Rattus norvegicus Ras association domain-containing protein 6 (Rassf6) [Q4QR82]

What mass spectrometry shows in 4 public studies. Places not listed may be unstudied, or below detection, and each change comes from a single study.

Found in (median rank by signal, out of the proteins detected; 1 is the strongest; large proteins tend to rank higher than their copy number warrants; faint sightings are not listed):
- INS-1 cells	rank 1400 of 5000 (1 study)
- INS-1E cells	rank 2400 of 6300 (2 studies, 1600 to 3200)
- INS-1 832/13 cells	rank 1800 of 3200 (1 study)

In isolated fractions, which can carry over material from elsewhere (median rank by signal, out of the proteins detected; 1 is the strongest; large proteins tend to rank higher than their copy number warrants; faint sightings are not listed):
- INS-1E cells, cytoplasm	rank 1600 of 6800 (1 study)

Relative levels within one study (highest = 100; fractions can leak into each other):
- fractions of INS-1E cells: cytoplasm 100, whole 38, nucleus 13, membranes 6

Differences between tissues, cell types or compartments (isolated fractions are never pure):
- Rattus norvegicus INS-1E cells; cytoplasm vs total lysate: 2.1x higher (n=3)
- Rattus norvegicus INS-1E cells; membrane fraction vs total lysate: 7.8x lower (n=3)
- Rattus norvegicus INS-1E cells; nucleus vs total lysate: 3.1x lower (n=3)